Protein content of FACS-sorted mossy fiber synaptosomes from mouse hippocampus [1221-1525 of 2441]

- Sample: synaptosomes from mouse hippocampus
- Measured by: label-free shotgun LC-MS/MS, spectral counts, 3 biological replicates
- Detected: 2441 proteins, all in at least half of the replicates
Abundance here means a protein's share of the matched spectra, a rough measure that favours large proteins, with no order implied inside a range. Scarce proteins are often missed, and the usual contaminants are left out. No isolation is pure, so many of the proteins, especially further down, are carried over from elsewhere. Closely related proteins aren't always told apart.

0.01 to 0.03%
Abl2: known location: cytoplasm and cytoskeleton; Acaca: known location: cytoplasm and cytosol; Acot13: known location: cytoplasm and cytosol; Acsl3: known location: mitochondrion and peroxisome; Adgrb2: known location: cell membrane and secreted; Adh5: known location: cytoplasm; Ahcy: known location: cytoplasm and melanosome; Ahsa1: known location: cytoplasm and cytosol.
Ak2: known location: mitochondrion; Akap12: known location: cytoplasm and cytoskeleton; Ap1m1: known location: Golgi and cytoplasmic vesicle; Apc: known location: cell junction and adherens junction; Apmap: known location: membrane; Arfgef1: known location: cytoplasm and perinuclear region; Armc6; Arpc5: known location: cytoplasm and cytoskeleton.
Atp5pf: known location: mitochondrion; Avl9: known location: recycling endosome and membrane; Bcap31: known location: endoplasmic reticulum; Bcas3: known location: nucleus and cytoplasm; Bcat1: known location: cytoplasm; Bphl: known location: mitochondrion; Cab39: known location: cytoplasm; Cacna2d2: known location: membrane.
Cacnb4; Ccdc177; Cdh10: known location: cell membrane; Cdkl5: known location: nucleus and cytoplasm; Cds2: known location: endoplasmic reticulum; Cenpv: known location: chromosome and centromere; Cfl2: known location: nucleus and cytoplasm; Chmp6: known location: endomembrane system and endosome membrane.
Ckap4: known location: endoplasmic reticulum and cell membrane; Clip1: known location: cytoplasm and cytoskeleton; Clptm1: known location: membrane; Cntfr: known location: cell membrane; Comt: known location: cytoplasm and cell membrane; Comtd1: known location: membrane; Cops5: known location: cytoplasm and cytosol; Cops7a: known location: cytoplasm and nucleus.
Cotl1: known location: cytoplasm and cytoskeleton; Crip2; Csde1: known location: cytoplasm and stress granule; Csnk2b: known location: nucleus; Ctsb: known location: lysosome and melanosome; Ctsd: known location: lysosome and melanosome; Cul1; Cyp46a1: known location: endoplasmic reticulum and microsome membrane.
Daam1: known location: cytoplasm and cytoskeleton; Dbi: known location: endoplasmic reticulum and Golgi; Dcakd; Dctn4: known location: cytoplasm and cytoskeleton; Decr1: known location: mitochondrion; Dhx9: known location: nucleus and nucleoplasm; Dmxl1; Dnpep: known location: cytoplasm.
Dock3: known location: cytoplasm; Dtna: known location: cytoplasm and synapse; Dync1i2: known location: cytoplasm and cytoskeleton; Eci2: known location: mitochondrion and peroxisome; Eif4h: known location: cytoplasm and perinuclear region; Emc1: known location: endoplasmic reticulum; Endod1: known location: secreted; Erp29: known location: endoplasmic reticulum and melanosome.
Exoc1: known location: midbody and midbody ring; Exoc3: known location: cytoplasm and perinuclear region; Exoc8: known location: cytoplasm and perinuclear region; Fabp7: known location: cytoplasm; Faf2: known location: cytoplasm and lipid droplet; Fam171a2: known location: membrane; Fbxo2: known location: cytoplasm and microsome membrane; Fermt2: known location: cytoplasm and cell cortex.
Fth1: known location: cytoplasm and cytoplasmic vesicle; Gapvd1: known location: membrane and endosome; Get3: known location: cytoplasm and endoplasmic reticulum; Glrx3: known location: cytoplasm and cytosol; Gmfb; Gnb4; Gpx4: known location: mitochondrion and cytoplasm; Grik2: known location: cell membrane and postsynaptic cell membrane.
Gsk3b: known location: cytoplasm and nucleus; H2ax: known location: nucleus and chromosome; H3-5/H3-3a: known location: nucleus and chromosome; Hacd3: known location: endoplasmic reticulum; Hnrnpa3: known location: nucleus; Homer2: known location: cytoplasm and cell membrane; Hsd17b8: known location: mitochondrion; Inpp1.
Ipo9: known location: cytoplasm and nucleus; Iqgap2; Islr2: known location: cell membrane; Jup: known location: cell junction and adherens junction; Kctd16: known location: presynaptic cell membrane and postsynaptic cell membrane; Lin7c: known location: cell membrane and basolateral cell membrane; Lmtk3: known location: membrane and cell projection; Lrrc8a: known location: cell membrane and lysosome.
Lxn: known location: cytoplasm; Macroh2a1: known location: nucleus and chromosome; Mag: known location: cell membrane and membrane raft; Magi2: known location: cytoplasm and late endosome; Mapk3: known location: cytoplasm and nucleus; Mark4: known location: cytoplasm and cytoskeleton; Matr3: known location: nucleus; Micu1: known location: mitochondrion.
Mif: known location: secreted and cytoplasm; Mras: known location: cell membrane; Nadk2: known location: mitochondrion; Ndel1: known location: cytoplasm and cytoskeleton; Ndufb11: known location: mitochondrion; Ndufb5: known location: mitochondrion; Ndufb6: known location: mitochondrion; Ndufc2: known location: mitochondrion.
Ndufs4: known location: mitochondrion; Nt5c: known location: cytoplasm; Nwd2; Ociad2: known location: endosome and mitochondrion; Osbp: known location: cytoplasm and cytosol; Osbpl1a: known location: late endosome; Pcyox1l: known location: secreted; Pdcd6: known location: endoplasmic reticulum and cytoplasmic vesicle.
Pde1a: known location: cell projection and cilium; Pdk1: known location: mitochondrion; Pdpr: known location: mitochondrion; Pgp; Phactr1: known location: cytoplasm and synapse; Picalm: known location: cell membrane and membrane; Pip4k2c: known location: endoplasmic reticulum and cytoplasm; Pitpnm1: known location: cytoplasm and Golgi.
Plcl2: known location: cytoplasm; Plpbp; Plppr3: known location: membrane; Pmm1: known location: cytoplasm; Ppp1r21: known location: early endosome; Praf2: known location: endosome membrane; Prkacb: known location: cytoplasm and cell membrane; Prkcsh: known location: endoplasmic reticulum.
Psma1: known location: cytoplasm and nucleus; Psma3: known location: cytoplasm and nucleus; Psmb2: known location: cytoplasm and nucleus; Psmb3: known location: cytoplasm and nucleus; Psmd12; Psmd13; Psmd6; Ptpre: known location: cell membrane and cytoplasm.
Rab15: known location: cell membrane; Rab18: known location: endoplasmic reticulum and Golgi; Rab23: known location: cell membrane and cytoplasm; Rab8a: known location: cell membrane and Golgi; Rab8b: known location: cell membrane and cytoplasmic vesicle; Rabgap1: known location: cytoplasm and cytosol; Rad23b: known location: nucleus and cytoplasm; Ranbp1.
Rap1gap2: known location: cytoplasm; Rap2a: known location: midbody and cell projection; Rbm14: known location: nucleus and nucleolus; Rdx: known location: cell membrane and cytoplasm; Rgs7bp: known location: nucleus and cytoplasm; Rheb: known location: endomembrane system and lysosome; Rnpep: known location: secreted; Rps4x: known location: cytoplasm and nucleus.
Ruvbl1: known location: nucleus and nucleoplasm; Scg2: known location: secreted; Scn9a/Scn4a: known location: cell membrane and cell projection; Scp2: known location: cytoplasm and peroxisome; Sdc3: known location: cell membrane; Sdk2: known location: cell membrane and synapse; Sdr39u1; Sec23a: known location: cytoplasmic vesicle and copii-coated vesicle membrane.
Sgsm1: known location: Golgi and cytoplasm; Slc12a2: known location: basolateral cell membrane; Slc17a6: known location: cytoplasmic vesicle and secretory vesicle; Slc25a25: known location: mitochondrion; Slc25a46: known location: mitochondrion; Slc2a13: known location: cell membrane; Slc30a3: known location: cytoplasmic vesicle and secretory vesicle; Slc39a12: known location: membrane.
Slc4a7: known location: basolateral cell membrane and apical cell membrane; Snap29: known location: cytoplasm and Golgi; Snrnp200: known location: nucleus; Snx1: known location: endosome membrane and Golgi; Snx6: known location: early endosome membrane and cytoplasmic vesicle; Sort1: known location: Golgi and endosome membrane; Stam: known location: cytoplasm and early endosome membrane; Stx16: known location: Golgi.
Syncrip: known location: nucleus and nucleoplasm; Syt2: known location: cytoplasmic vesicle and secretory vesicle; Taldo1: known location: nucleus and cytoplasm; Tbc1d10b: known location: cytoplasm; Tbcd: known location: cell junction and tight junction; Tf: known location: secreted; Them4: known location: cell membrane and cell projection; Timm29: known location: mitochondrion.
Tmem30a: known location: membrane and cell membrane; Tmx2: known location: endoplasmic reticulum and mitochondrion; Tmx4: known location: nucleus and endoplasmic reticulum; Tpd52; Tsg101: known location: cytoplasm and early endosome membrane; Tspan7: known location: membrane; Ubxn6: known location: cytoplasm and cytosol; Uqcrh: known location: mitochondrion.
Uso1: known location: cytoplasm and cytosol; Usp7: known location: nucleus and cytoplasm; Vamp1: known location: cytoplasmic vesicle and secretory vesicle; Vps26a: known location: cytoplasm and endosome membrane; Vps52: known location: Golgi and endosome membrane; Vps53: known location: Golgi and endosome membrane; Wdfy3: known location: nucleus and cytoplasm; Xpo7: known location: cytoplasm and nucleus.

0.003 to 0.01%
Abcb7: known location: mitochondrion; Acox1: known location: peroxisome; Adcy2: known location: membrane and cell membrane; Akr7a2: known location: mitochondrion and Golgi; Aldh18a1: known location: mitochondrion; Ank1: known location: cytoplasm and cytoskeleton; Apoo: known location: mitochondrion and endoplasmic reticulum; Arhgef12: known location: cytoplasm and membrane; Asphd2: known location: membrane; Atp1b3: known location: apical cell membrane and basolateral cell membrane; Atp6v1g1: known location: apical cell membrane; Bag6: known location: cytoplasm and cytosol; Bcs1l: known location: mitochondrion; Btbd8: known location: cell projection and axon; Cacna1a: known location: cell membrane; Capns1: known location: cytoplasm and cell membrane; Cbr3: known location: cytoplasm; Cdipt: known location: endoplasmic reticulum and cell membrane; Cetn2: known location: cytoplasm and cytoskeleton; Chmp4b: known location: cytoplasm and cytosol.
Csnk1d/Csnk1e: known location: cytoplasm and nucleus; Cul2: known location: nucleus; Dctn3: known location: cytoplasm and cytoskeleton; Ddx1: known location: nucleus and cytoplasm; Diaph1: known location: cell membrane and cell projection; Dtd1: known location: nucleus and cytoplasm; Ergic1: known location: endoplasmic reticulum and Golgi; Fahd1: known location: mitochondrion and cytoplasm; Fam131b; Fmnl1: known location: cytoplasm and cell membrane; Fxyd6: known location: cell membrane; Gabra5: known location: postsynaptic cell membrane and cell membrane; Gabrb2: known location: postsynaptic cell membrane and cell membrane; Gars1: known location: cytoplasm and mitochondrion; Grm1: known location: cell membrane and postsynaptic cell membrane; Grpel1: known location: mitochondrion; Hcn2: known location: cell membrane; Hebp1: known location: cytoplasm; Homer3: known location: cytoplasm and postsynaptic density; Hsd17b11: known location: endoplasmic reticulum and lipid droplet.
Hsdl1: known location: mitochondrion; Huwe1: known location: cytoplasm and nucleus; Kcnj10: known location: membrane and basolateral cell membrane; Kpna4: known location: cytoplasm and nucleus; Lactb: known location: mitochondrion; Lta4h: known location: cytoplasm; Mcts1: known location: cytoplasm; Micos13: known location: mitochondrion; Mob4: known location: cytoplasm and perinuclear region; Mpp3: known location: apical cell membrane and cell membrane; Mtco1: known location: mitochondrion; Mtnd1: known location: mitochondrion; Mtss2: known location: cytoplasm and cell projection; Myl6; Ndrg1: known location: cytoplasm and cytosol; Ndufb4: known location: mitochondrion; Nudt3: known location: cytoplasm and nucleus; Ocrl: known location: cytoplasmic vesicle and phagosome membrane; Oga: known location: cytoplasm and nucleus; Pepd.
Pitpnm2: known location: endomembrane system and cytoplasm; Plcxd3: known location: cytoplasm; Plppr2: known location: membrane; Pmpcb: known location: mitochondrion; Psmd7; Ptpn23: known location: nucleus and cytoplasm; Rab11fip5: known location: cytoplasm and recycling endosome membrane; Rab27b: known location: membrane and late endosome; Rpl12: known location: cytoplasm; Rpl5: known location: cytoplasm and nucleus; Rpl6: known location: cytoplasm and cytosol; Rpl7a: known location: cytoplasm; Rps3: known location: cytoplasm and nucleus; Rps3a: known location: cytoplasm and nucleus; Sdhc: known location: mitochondrion; Sec22b: known location: endoplasmic reticulum and Golgi; Slc16a1: known location: cell membrane and basolateral cell membrane; Slc25a42: known location: mitochondrion; Slc9a1: known location: cell membrane and basolateral cell membrane; Srm.
Strn3: known location: cytoplasm and membrane; Suclg2: known location: mitochondrion; Tardbp: known location: nucleus and cytoplasm; Tars1: known location: cytoplasm; Tbcb: known location: cytoplasm and cytoskeleton; Tecr: known location: endoplasmic reticulum; Tfam: known location: mitochondrion and nucleus; Timm10: known location: mitochondrion; Timm9: known location: mitochondrion; Tln1: known location: cell projection and ruffle membrane; Tmeff1: known location: cell membrane; Txnl1: known location: cytoplasm and nucleus; Uqcrq: known location: mitochondrion; Vac14: known location: endosome membrane and microsome membrane; Vps13a: known location: mitochondrion and endoplasmic reticulum; Vps28: known location: cell membrane and late endosome membrane; Wipf3: known location: cytoplasm.